== SLC30A2 (Proton-coupled zinc antiporter SLC30A2), Homo sapiens ==

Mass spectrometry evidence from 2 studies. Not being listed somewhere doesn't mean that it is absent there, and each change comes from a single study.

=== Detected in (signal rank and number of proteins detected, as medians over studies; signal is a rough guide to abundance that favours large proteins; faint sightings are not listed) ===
exocrine pancreas: rank 2700 of 6700 (1 study)

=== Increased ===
human induced pluripotent stem cells differentiated into keratinocytes in culture | day 17 of differentiation vs day 0 | quantified only in Day 17 (n=5)

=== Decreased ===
human induced pluripotent stem cells differentiated into keratinocytes in culture | passage 0 vs day 17 of differentiation | quantified only in Day 17 (n=5)

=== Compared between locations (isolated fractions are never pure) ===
Homo sapiens | islets vs exocrine tissue, non-pregnant | 2.5-fold lower (n=6)